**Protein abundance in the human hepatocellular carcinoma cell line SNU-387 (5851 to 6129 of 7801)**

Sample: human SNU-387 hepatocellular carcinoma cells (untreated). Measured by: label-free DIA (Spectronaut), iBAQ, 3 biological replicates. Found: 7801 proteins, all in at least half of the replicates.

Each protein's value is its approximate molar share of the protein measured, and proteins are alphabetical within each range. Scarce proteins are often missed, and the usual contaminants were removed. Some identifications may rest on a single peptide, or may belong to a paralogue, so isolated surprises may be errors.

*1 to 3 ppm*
AGGF1
ALDH1L2
ALG13
ALG3
AMACR
AMD1
ANKRD39
ANKRD52
AP5Z1
ARHGEF28
ARID2
ARL14EP
ATF7IP
ATG2B
ATM
ATP13A3
ATP2B2
B3GALT6
BCAS3
BIRC2
BRD7
BUB1
C19orf47
C1orf226
C8orf34
CAMK4
CASC3
CBX4
CCDC186
CCDC71L
CCSER1
CD200
CDC6
CDK5RAP1
CENPQ
CENPU
CEP250
CEP76
CEP78
CERS5
CFI
CHAC2
CLDN1
CLDN4
CLGN
CLSPN
CNEP1R1
CRTC3
CTU1
CYP24A1
DCAF10
DDHD2
DGKZ
DGUOK
DHX34
DHX57
DIPK1A
DIPK2A
DLC1
DLG3
DPAGT1
DPH1
DPH6
DUS2
DXO
E2F4
EDRF1
EFCAB14
EPM2AIP1
EVA1A
EXOG
EXT2
EZH2
FADS3
FAM76B
FARS2
FBP1
FBXO38
FBXO9
FBXW11
FLYWCH1
FSTL1
GAN
GBP4
GNPTG
GORAB
GPCPD1
GPRC5A
GPS2
GPSM1
GPX3
GSTM4
HEG1
HMGCR
IGFBP5
ILRUN
INSR
INTS14
INTS6
IPO11
IRS2
ISG20L2
ITFG1
ITGB1BP1
ITPRIP
IVNS1ABP
KANK1
KATNB1
KCTD9
KIF21A
KIFAP3
KLF13
KLHL4
KMT2A
LATS1
LDAF1
LETMD1
LGALS8
LGSN
LHFPL2
LIG4
LIN9
LMBRD1
LOXL1
LRP10
LRP5
LRRC41
LTBP1
LYSMD1
MACROH2A2
MARK3
MDFIC
MED12
MED21
MED6
MFSD1
MGRN1
MICU2
MPLKIP
MPV17
MRAS
MRM1
MRPL32
MT-ND5
MTERF3
MTERF4
MYO19
MYO5C
MYRF
N4BP1
NAA38
NAAA
NAF1
NCAPH2
NFAT5
NFKBIE
NMES1
NR2F1
NRBP2
NUBPL
OLFML3
OSBPL5
OTUD7B
PAGR1
PARG
PARP10
PARP2
PBX2
PCDH7
PCTP
PHAF1
PI4KB
PIGBOS1
PKMYT1
PLAAT3
PLEKHA6
PNPLA8
POLG
POLR3D
PRR14
PSD3
PSEN1
PTCD1
PTPN6
PXDC1
R3HDM1
RABGAP1L
RAD51AP1
RANBP6
RARRES2
RASAL2
RASSF2
RBIS
RBL1
REX1BD
RFXAP
RINT1
RMI1
RND3
RNF170
RNF185
RPS6KA1
RPUSD2
RRM2B
RSBN1L
S1PR3
SAMD4A
SCOC
SDCBP2
SDHD
SESTD1
SETD1A
SFXN4
SGCE
SH2B1
SH3BP2
SHARPIN
SHROOM1
SIK3
SKA2
SKP2
SLC1A3
SMURF1
SMURF2
SMYD4
SPAG1
SPP2
ST3GAL6
STXBP4
SUMF1
SURF1
SURF2
SYNM
SYP
TAF6L
TBC1D7
TCF12
TDP1
TDRD3
TLK1
TMEM126B
TMEM134
TMEM168
TMEM169
TMEM192
TMEM259
TMEM38B
TMEM41A
TMEM51
TMEM87A
TMEM9
TMEM9B
TNFRSF10B
TNIK
TOR2A
TPST2
TRAF7
TRIM65
TSPAN14
TTC39C
TTC7A
TXNDC11
UBE2E1
UHRF2
VIRMA
WDR37
WDR41
WDR59
WIZ
WLS
WRAP53
ZDHHC3
ZEB2
ZFAND3
ZFTRAF1
ZMYM4
ZNF668
ZNFX1
ZWILCH